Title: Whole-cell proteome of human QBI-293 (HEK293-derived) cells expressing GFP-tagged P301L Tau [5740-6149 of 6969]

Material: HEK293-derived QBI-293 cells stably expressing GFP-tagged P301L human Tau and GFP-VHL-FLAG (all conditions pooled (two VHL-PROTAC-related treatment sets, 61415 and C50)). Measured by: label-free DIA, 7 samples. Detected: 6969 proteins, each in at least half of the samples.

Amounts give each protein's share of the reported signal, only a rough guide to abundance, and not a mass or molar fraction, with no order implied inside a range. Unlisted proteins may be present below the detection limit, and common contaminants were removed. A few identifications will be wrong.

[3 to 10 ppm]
* ABHD17B – Alpha/beta hydrolase domain-containing protein 17B
* ABITRAM – Protein Abitram
* ABRAXAS1 – BRCA1-A complex subunit Abraxas 1
* ACAD8 – Isobutyryl-CoA dehydrogenase, mitochondrial
* ACTN2 – Alpha-actinin-2
* AKAP11 – A-kinase anchor protein 11
* ALKBH2 – DNA oxidative demethylase ALKBH2
* ALMS1 – Centrosome-associated protein ALMS1
* AMACR – Alpha-methylacyl-CoA racemase
* AMMECR1 – Nuclear protein AMMECR1
* AP4M1 – AP-4 complex subunit mu-1
* AP5B1 – AP-5 complex subunit beta-1
* AP5Z1 – AP-5 complex subunit zeta-1
* APOOL – MICOS complex subunit MIC27
* ARB2A – Cotranscriptional regulator ARB2A
* ARFGEF3 – Brefeldin A-inhibited guanine nucleotide-exchange protein 3
* ARHGEF18 – Rho guanine nucleotide exchange factor 18
* ARMH3 – Armadillo-like helical domain-containing protein 3
* ARNT – Aryl hydrocarbon receptor nuclear translocator
* ARVCF – Splicing regulator ARVCF
* ATG2B – Autophagy-related protein 2 homolog B
* ATG4A – Cysteine protease ATG4A
* ATM – Serine-protein kinase ATM
* B3GLCT – Beta-1,3-glucosyltransferase
* BAG4 – BAG family molecular chaperone regulator 4
* BANP – Protein BANP
* BAP1 – Ubiquitin carboxyl-terminal hydrolase BAP1
* BBS2 – BBSome complex member BBS2
* BCL7A – B-cell CLL/lymphoma 7 protein family member A
* BCL9 – B-cell CLL/lymphoma 9 protein
* BIN1 – Myc box-dependent-interacting protein 1
* BLTP2 – Bridge-like lipid transfer protein family member 2
* BMI1 – Polycomb complex protein BMI-1
* BRMS1L – Breast cancer metastasis-suppressor 1-like protein
* C18orf21 – UPF0711 protein C18orf21
* C19orf47 – Uncharacterized protein C19orf47
* C1GALT1C1 – C1GALT1-specific chaperone 1
* C9orf72 – Guanine nucleotide exchange factor C9orf72
* CAMK1D – Calcium/calmodulin-dependent protein kinase type 1D
* CAMK4 – Calcium/calmodulin-dependent protein kinase type IV
* CAPN15 – Calpain-15
* CAPN5 – Calpain-5
* CARNMT1 – Carnosine N-methyltransferase
* CBX4 – E3 SUMO-protein ligase CBX4
* CCDC117 – Coiled-coil domain-containing protein 117
* CCDC186 – Coiled-coil domain-containing protein 186
* CCDC91 – Coiled-coil domain-containing protein 91
* CCNYL1 – Cyclin-Y-like protein 1
* CCP110 – Centriolar coiled-coil protein of 110 kDa
* CDC37L1 – Hsp90 co-chaperone Cdc37-like 1
* CDC42EP2 – Cdc42 effector protein 2
* CENPE – Centromere-associated protein E
* CEP112 – Centrosomal protein of 112 kDa
* CEP135 – Centrosomal protein of 135 kDa
* CEP170B – Centrosomal protein of 170 kDa protein B
* CEP250 – Centrosome-associated protein CEP250
* CLEC3B – Tetranectin
* CNRIP1 – CB1 cannabinoid receptor-interacting protein 1
* COBLL1 – Cordon-bleu protein-like 1
* COMMD7 – COMM domain-containing protein 7
* COQ9 – Ubiquinone biosynthesis protein COQ9, mitochondrial
* CPNE8 – Copine-8
* CRAT – Carnitine O-acetyltransferase
* CRTC3 – CREB-regulated transcription coactivator 3
* CTSV – Cathepsin L2
* CUEDC1 – CUE domain-containing protein 1
* CYLD – Ubiquitin carboxyl-terminal hydrolase CYLD
* CYP20A1 – Cytochrome P450 20A1
* CYTH1 – Cytohesin-1
* DCP1B – mRNA-decapping enzyme 1B
* DDHD1 – Phospholipase DDHD1
* DDX12P – Putative ATP-dependent DNA helicase DDX12
* DEF8 – Differentially expressed in FDCP 8 homolog
* DENND5B – DENN domain-containing protein 5B
* DEPP1 – Protein DEPP1
* DEPTOR – DEP domain-containing mTOR-interacting protein
* DHRS13 – Dehydrogenase/reductase SDR family member 13
* DIPK1A – Divergent protein kinase domain 1A
* DMWD – Dystrophia myotonica WD repeat-containing protein
* DMXL1 – DmX-like protein 1
* DNAJC16 – DnaJ homolog subfamily C member 16
* DNMT3B – DNA (cytosine-5)-methyltransferase 3B
* DOCK11 – Dedicator of cytokinesis protein 11
* DOCK6 – Dedicator of cytokinesis protein 6
* DTWD2 – tRNA-uridine aminocarboxypropyltransferase 2
* DYM – Dymeclin
* DYNLT3 – Dynein light chain Tctex-type 3
* DZIP3 – E3 ubiquitin-protein ligase DZIP3
* E2F6 – Transcription factor E2F6
* EDIL3 – EGF-like repeat and discoidin I-like domain-containing protein 3
* EIF2AK4 – eIF-2-alpha kinase GCN2
* EMC9 – ER membrane protein complex subunit 9
* ENGASE – Cytosolic endo-beta-N-acetylglucosaminidase
* ENPP4 – Bis(5'-adenosyl)-triphosphatase ENPP4
* EPB41L4B/EPB41L5 – Band 4.1-like protein 4B
* ERCC5 – DNA excision repair protein ERCC-5
* ERVK-25/ERVK-11 – Endogenous retrovirus group K member 25 Pol protein
* ESCO2 – N-acetyltransferase ESCO2
* ETNK1 – Ethanolamine kinase 1
* EVI5 – Ecotropic viral integration site 5 protein homolog
* EYA4 – Protein phosphatase EYA4
* FAM89A – Protein FAM89A
* FAM98C – Protein FAM98C
* FANCG – Fanconi anemia group G protein
* FBXO11 – F-box only protein 11
* FBXO21 – F-box only protein 21
* FBXW4 – F-box/WD repeat-containing protein 4
* FIS1 – Mitochondrial fission 1 protein
* FMNL2 – Formin-like protein 2
* FMNL3 – Formin-like protein 3
* FOXP1 – Forkhead box protein P1
* FPGT – Fucose-1-phosphate guanylyltransferase
* GABARAP – Gamma-aminobutyric acid receptor-associated protein
* GARRE1 – Granule associated Rac and RHOG effector protein 1
* GCC1 – GRIP and coiled-coil domain-containing protein 1
* GJA1 – Gap junction alpha-1 protein
* GLCCI1 – Glucocorticoid-induced transcript 1 protein
* GLMP – Glycosylated lysosomal membrane protein
* GMIP – GEM-interacting protein
* GNPDA2 – Glucosamine-6-phosphate deaminase 2
* GPR108 – Protein GPR108
* GPRIN1 – G protein-regulated inducer of neurite outgrowth 1
* GPRIN3 – G protein-regulated inducer of neurite outgrowth 3
* GTF2A2 – Transcription initiation factor IIA subunit 2
* GTF2H4 – General transcription factor IIH subunit 4
* GTPBP2 – GTP-binding protein 2
* GTPBP6 – Putative GTP-binding protein 6
* GUF1 – Translation factor GUF1, mitochondrial
* GULP1 – PTB domain-containing engulfment adapter protein 1
* HAUS3 – HAUS augmin-like complex subunit 3
* HIC2 – Hypermethylated in cancer 2 protein
* HID1 – Protein HID1
* HS6ST2 – Heparan-sulfate 6-O-sulfotransferase 2
* ID4 – DNA-binding protein inhibitor ID-4
* IFT25 – Intraflagellar transport protein 25 homolog
* ING3 – Inhibitor of growth protein 3
* INIP – SOSS complex subunit C
* INO80B – INO80 complex subunit B
* IPPK – Inositol-pentakisphosphate 2-kinase
* IQCJ-SCHIP1/SCHIP1 – IQCJ-SCHIP1 readthrough transcript protein
* IQSEC2 – IQ motif and SEC7 domain-containing protein 2
* ISCA1 – Iron-sulfur cluster assembly 1 homolog, mitochondrial
* ITPR2 – Inositol 1,4,5-trisphosphate-gated calcium channel ITPR2
* JAK1 – Tyrosine-protein kinase JAK1
* JCAD – Junctional cadherin 5-associated protein
* JOSD2 – Josephin-2
* JTB – Protein JTB
* KANK1 – KN motif and ankyrin repeat domain-containing protein 1
* KANSL2 – KAT8 regulatory NSL complex subunit 2
* KAT14 – Cysteine-rich protein 2-binding protein
* KATNAL1 – Katanin p60 ATPase-containing subunit A-like 1
* KBTBD6/KBTBD7 – Kelch repeat and BTB domain-containing protein 6
* KCTD18 – BTB/POZ domain-containing protein KCTD18
* KCTD3 – BTB/POZ domain-containing protein KCTD3
* KHNYN – Protein KHNYN
* KIAA1191 – Putative monooxygenase p33MONOX
* KIF16B – Kinesin-like protein KIF16B
* KLHL13 – Kelch-like protein 13
* KMT2B – Histone-lysine N-methyltransferase 2B
* KNOP1 – Lysine-rich nucleolar protein 1
* LCOR – Ligand-dependent corepressor
* LETMD1 – LETM1 domain-containing protein 1
* LIMD2 – LIM domain-containing protein 2
* LIPA – Lysosomal acid lipase/cholesteryl ester hydrolase
* LIPT2 – Octanoyl-[acyl-carrier-protein]:protein N-octanoyltransferase LIPT2, mitochondrial
* LMBRD2 – G-protein coupled receptor-associated protein LMBRD2
* LPIN1 – Phosphatidate phosphatase LPIN1
* LRCH2 – Leucine-rich repeat and calponin homology domain-containing protein 2
* LRRC20 – Leucine-rich repeat-containing protein 20
* LRRC42 – Leucine-rich repeat-containing protein 42
* LZTR1 – Leucine-zipper-like transcriptional regulator 1
* MAD2L1BP – MAD2L1-binding protein
* MAF1 – Repressor of RNA polymerase III transcription MAF1 homolog
* MAOB – Amine oxidase [flavin-containing] B
* MAP1LC3B2/MAP1LC3B – Microtubule-associated protein 1 light chain 3 beta 2
* MAP3K21 – Mitogen-activated protein kinase kinase kinase 21
* MAP3K4 – Mitogen-activated protein kinase kinase kinase 4
* MAP4K2 – Mitogen-activated protein kinase kinase kinase kinase 2
* MARCHF6 – E3 ubiquitin-protein ligase MARCHF6
* MARF1 – Meiosis regulator and mRNA stability factor 1
* MARK3 – MAP/microtubule affinity-regulating kinase 3
* MAST3 – Microtubule-associated serine/threonine-protein kinase 3
* MCC – Colorectal mutant cancer protein
* MCM10 – Protein MCM10 homolog
* MCUR1 – Mitochondrial calcium uniporter regulator 1
* METTL15 – 12S rRNA N(4)-cytidine methyltransferase METTL15
* METTL21A – Protein N-lysine methyltransferase METTL21A
* MEX3A – RNA-binding protein MEX3A
* MGRN1 – E3 ubiquitin-protein ligase MGRN1
* MIDEAS – Mitotic deacetylase-associated SANT domain protein
* MIS12 – Protein MIS12 homolog
* MKNK1 – MAP kinase-interacting serine/threonine-protein kinase 1
* MMP15 – Matrix metalloproteinase-15
* MPDU1 – Mannose-P-dolichol utilization defect 1 protein
* MPDZ – Multiple PDZ domain protein
* MPLKIP – M-phase-specific PLK1-interacting protein
* MPV17L2 – Mpv17-like protein 2
* MRPL35 – Large ribosomal subunit protein bL35m
* MSRB2 – Methionine-R-sulfoxide reductase B2, mitochondrial
* MTRF1L – Peptide chain release factor 1-like, mitochondrial
* MYLK – Myosin light chain kinase, smooth muscle
* MYORG – Myogenesis-regulating glycosidase
* NACA4P – Putative nascent polypeptide-associated complex subunit alpha-like protein
* NAGLU – Alpha-N-acetylglucosaminidase
* NAV1 – Neuron navigator 1
* NCOA1 – Nuclear receptor coactivator 1
* NCR3LG1 – Natural cytotoxicity triggering receptor 3 ligand 1
* NDOR1 – NADPH-dependent diflavin oxidoreductase 1
* NDUFS4 – NADH dehydrogenase [ubiquinone] iron-sulfur protein 4, mitochondrial
* NEPRO – Nucleolus and neural progenitor protein
* NEU3 – Sialidase-3
* NFX1 – Transcriptional repressor NF-X1
* NFYA – Nuclear transcription factor Y subunit alpha
* NID1 – Nidogen-1
* NOL4L – Nucleolar protein 4-like
* NOTCH3 – Neurogenic locus notch homolog protein 3
* NPRL3 – GATOR1 complex protein NPRL3
* NRCAM – Neuronal cell adhesion molecule
* NRP1 – Neuropilin-1
* NSD1 – Histone-lysine N-methyltransferase, H3 lysine-36 specific
* OIP5 – Protein Mis18-beta
* P3H4 – Endoplasmic reticulum protein SC65
* PABIR1 – PPP2R1A-PPP2R2A-interacting phosphatase regulator 1
* PAFAH2 – Platelet-activating factor acetylhydrolase 2, cytoplasmic
* PAPOLG – Poly(A) polymerase gamma
* PASK – PAS domain-containing serine/threonine-protein kinase
* PBLD – Phenazine biosynthesis-like domain-containing protein
* PCBP4 – Poly(rC)-binding protein 4
* PCDH7 – Protocadherin-7
* PCGF6 – Polycomb group RING finger protein 6
* PCNX3 – Pecanex-like protein 3
* PDE1B – Dual specificity calcium/calmodulin-dependent 3',5'-cyclic nucleotide phosphodiesterase 1B
* PDE4DIP – Myomegalin
* PDLIM4 – PDZ and LIM domain protein 4
* PEDS1 – Plasmanylethanolamine desaturase 1
* PEX1 – Peroxisomal ATPase PEX1
* PEX6 – Peroxisomal ATPase PEX6
* PHC3 – Polyhomeotic-like protein 3
* PHF21A – PHD finger protein 21A
* PHLDB2 – Pleckstrin homology-like domain family B member 2
* PIBF1 – Progesterone-induced-blocking factor 1
* PIEZO1 – Piezo-type mechanosensitive ion channel component 1
* PIGO – GPI ethanolamine phosphate transferase 3, catalytic subunit
* PIGQ – Phosphatidylinositol N-acetylglucosaminyltransferase subunit Q
* PIK3CA – Phosphatidylinositol 4,5-bisphosphate 3-kinase catalytic subunit alpha isoform
* PIK3R1 – Phosphatidylinositol 3-kinase regulatory subunit alpha
* PIKFYVE – 1-phosphatidylinositol 3-phosphate 5-kinase
* PJA1 – E3 ubiquitin-protein ligase Praja-1
* PKLR – Pyruvate kinase PKLR
* PKMYT1 – Membrane-associated tyrosine- and threonine-specific cdc2-inhibitory kinase
* PLCB4 – 1-phosphatidylinositol 4,5-bisphosphate phosphodiesterase beta-4
* PLSCR3 – Phospholipid scramblase 3
* PNPLA2 – Patatin-like phospholipase domain-containing protein 2
* POFUT2 – GDP-fucose protein O-fucosyltransferase 2
* POLR2J – DNA-directed RNA polymerase II subunit RPB11-a
* POLR3G – DNA-directed RNA polymerase III subunit RPC7
* POMGNT1 – Protein O-linked-mannose beta-1,2-N-acetylglucosaminyltransferase 1
* POSTN – Periostin
* PPCDC – Phosphopantothenoylcysteine decarboxylase
* PPP1R3D – Protein phosphatase 1 regulatory subunit 3D
* PRKAB1 – 5'-AMP-activated protein kinase subunit beta-1
* PRKACB – cAMP-dependent protein kinase catalytic subunit beta
* PRKAR1B – cAMP-dependent protein kinase type I-beta regulatory subunit
* PTAR1 – Protein prenyltransferase alpha subunit repeat-containing protein 1
* PTEN – Phosphatidylinositol 3,4,5-trisphosphate 3-phosphatase and dual-specificity protein phosphatase PTEN
* PTPRJ – Receptor-type tyrosine-protein phosphatase eta
* PUSL1 – tRNA pseudouridine synthase-like 1
* R3HCC1L – Coiled-coil domain-containing protein R3HCC1L
* R3HDM1 – R3H domain-containing protein 1
* RAB11FIP2 – Rab11 family-interacting protein 2
* RAB43 – Ras-related protein Rab-43
* RABL2A/RABL2B – Rab-like protein 2A
* RAD54L2 – Helicase ARIP4
* RADIL – Ras-associating and dilute domain-containing protein
* RAPGEF6 – Rap guanine nucleotide exchange factor 6
* RBCK1 – RanBP-type and C3HC4-type zinc finger-containing protein 1
* RC3H2 – Roquin-2
* RCOR3 – REST corepressor 3
* RELL1 – RELT-like protein 1
* RFX5 – DNA-binding protein RFX5
* RIOK3 – Serine/threonine-protein kinase RIO3
* RLF – Zinc finger protein Rlf
* RLIM – E3 ubiquitin-protein ligase RLIM
* RNF11 – RING finger protein 11
* RNF113A – E3 ubiquitin-protein ligase RNF113A
* RNF123 – E3 ubiquitin-protein ligase RNF123
* RNF141 – RING finger protein 141
* RNF169 – E3 ubiquitin-protein ligase RNF169
* RPS6KA4 – Ribosomal protein S6 kinase alpha-4
* SARDH – Sarcosine dehydrogenase, mitochondrial
* SASH1 – SAM and SH3 domain-containing protein 1
* SAV1 – Protein salvador homolog 1
* SDC2 – Syndecan-2
* SENP2 – Sentrin-specific protease 2
* SESN2 – Sestrin-2
* SGK3 – Serine/threonine-protein kinase Sgk3
* SH2D4A – SH2 domain-containing protein 4A
* SH3D19 – SH3 domain-containing protein 19
* SHB – SH2 domain-containing adapter protein B
* SHCBP1 – SHC SH2 domain-binding protein 1
* SIL1 – Nucleotide exchange factor SIL1
* SIMC1 – SUMO-interacting motif-containing protein 1
* SIN3B – Paired amphipathic helix protein Sin3b
* SIRT3 – NAD-dependent protein deacetylase sirtuin-3, mitochondrial
* SKA3 – Spindle and kinetochore-associated protein 3
* SLC12A4 – Solute carrier family 12 member 4
* SLC19A1 – Reduced folate transporter
* SLC20A1 – Sodium-dependent phosphate transporter 1
* SLC25A17 – Peroxisomal membrane protein PMP34
* SLC25A46 – Mitochondrial outer membrane protein SLC25A46
* SLC33A1 – Acetyl-coenzyme A transporter 1
* SLC39A11 – Zinc transporter ZIP11
* SLC39A6 – Zinc transporter ZIP6
* SLC39A7 – Zinc transporter SLC39A7
* SLC4A2 – Anion exchange protein 2
* SMAD2 – Mothers against decapentaplegic homolog 2
* SMAD3/SMAD2 – Mothers against decapentaplegic homolog 3
* SMYD4 – Protein-lysine N-methyltransferase SMYD4
* SNX19 – Sorting nexin-19
* SP1 – Transcription factor Sp1
* SPG7 – Mitochondrial inner membrane m-AAA protease component paraplegin
* SPIRE1 – Protein spire homolog 1
* SPOP – Speckle-type POZ protein
* SREBF2 – Sterol regulatory element-binding protein 2
* SRGAP1 – SLIT-ROBO Rho GTPase-activating protein 1
* SSBP3 – Single-stranded DNA-binding protein 3
* STAMBPL1 – AMSH-like protease
* STON1 – Stonin-1
* STX2 – Syntaxin-2
* STXBP6 – Syntaxin-binding protein 6
* TAF1 – Transcription initiation factor TFIID subunit 1
* TANGO6 – Transport and Golgi organization protein 6 homolog
* TAOK2 – Serine/threonine-protein kinase TAO2
* TAOK3 – Serine/threonine-protein kinase TAO3
* TASP1 – Threonine aspartase 1
* TATDN3 – Deoxyribonuclease TATDN3
* TBC1D20 – TBC1 domain family member 20
* TCTN3 – Tectonic-3
* TENM3 – Teneurin-3
* TFB2M – Dimethyladenosine transferase 2, mitochondrial
* TFE3 – Transcription factor E3
* TGFB1I1 – Transforming growth factor beta-1-induced transcript 1 protein
* TLK1 – Serine/threonine-protein kinase tousled-like 1
* TMED2 – Transmembrane emp24 domain-containing protein 2
* TMEM201 – Transmembrane protein 201
* TMEM237 – Transmembrane protein 237
* TMEM63A – Mechanosensitive cation channel TMEM63A
* TMF1 – TATA element modulatory factor
* TMUB2 – Transmembrane and ubiquitin-like domain-containing protein 2
* TNRC6A – Trinucleotide repeat-containing gene 6A protein
* TOMM7 – Mitochondrial import receptor subunit TOM7 homolog
* TRAF3 – TNF receptor-associated factor 3
* TRAPPC6A – Trafficking protein particle complex subunit 6A
* TRAPPC6B – Trafficking protein particle complex subunit 6B
* TRIM68 – E3 ubiquitin-protein ligase TRIM68
* TRMT10A – tRNA methyltransferase 10 homolog A
* TSC22D1 – TSC22 domain family protein 1
* TTC13 – Tetratricopeptide repeat protein 13
* TTC17 – Tetratricopeptide repeat protein 17
* TTC39C – Tetratricopeptide repeat protein 39C
* TTF1 – Transcription termination factor 1
* TTL – Tubulin--tyrosine ligase
* TUBGCP5 – Gamma-tubulin complex component 5
* TUT7 – Terminal uridylyltransferase 7
* TXNRD2 – Thioredoxin reductase 2, mitochondrial
* UACA – Uveal autoantigen with coiled-coil domains and ankyrin repeats
* UBE2J1 – Ubiquitin-conjugating enzyme E2 J1
* UBN1 – Ubinuclein-1
* UBTD2/UBTD1 – Ubiquitin domain-containing protein 2
* UGT8 – 2-hydroxyacylsphingosine 1-beta-galactosyltransferase
* UHRF2 – E3 ubiquitin-protein ligase UHRF2
* ULK1 – Serine/threonine-protein kinase ULK1
* USP30 – Ubiquitin carboxyl-terminal hydrolase 30
* USP32 – Ubiquitin carboxyl-terminal hydrolase 32
* USP4 – Ubiquitin carboxyl-terminal hydrolase 4
* VIPAS39 – Spermatogenesis-defective protein 39 homolog
* VPS50 – Syndetin
* WDR47 – WD repeat-containing protein 47
* WDR59 – GATOR2 complex protein WDR59
* WDR76 – WD repeat-containing protein 76
* WDR81 – WD repeat-containing protein 81
* WDR89 – WD repeat-containing protein 89
* WTIP – Wilms tumor protein 1-interacting protein
* YAE1 – Protein YAE1 homolog
* YTHDF3/YTHDF1 – YTH domain-containing family protein 3
* ZBTB11 – Zinc finger and BTB domain-containing protein 11
* ZBTB21 – Zinc finger and BTB domain-containing protein 21
* ZBTB33 – Transcriptional regulator Kaiso
* ZBTB40 – Zinc finger and BTB domain-containing protein 40
* ZCCHC4 – rRNA N(6)-adenosine-methyltransferase ZCCHC4
* ZCRB1 – Zinc finger CCHC-type and RNA-binding motif-containing protein 1
* ZDHHC18 – Palmitoyltransferase ZDHHC18
* ZDHHC5 – Palmitoyltransferase ZDHHC5
* ZER1 – Protein zer-1 homolog
* ZFAND5 – AN1-type zinc finger protein 5
* ZFC3H1 – Zinc finger C3H1 domain-containing protein
* ZFP36L1 – mRNA decay activator protein ZFP36L1
* ZFP64 – Zinc finger protein 64
* ZMAT2 – Zinc finger matrin-type protein 2
* ZNF143 – Zinc finger protein 143
* ZNF205 – Transcriptional repressor RHIT
* ZNF281 – Zinc finger protein 281
* ZNF316 – Zinc finger protein 316
* ZNF417/ZNF587 – Zinc finger protein 417
* ZNF48 – Zinc finger protein 48
* ZNF574 – Zinc finger protein 574
* ZNF592 – Zinc finger protein 592
* ZNF691 – Zinc finger protein 691
* ZNHIT3 – Zinc finger HIT domain-containing protein 3
* ZSWIM8 – Zinc finger SWIM domain-containing protein 8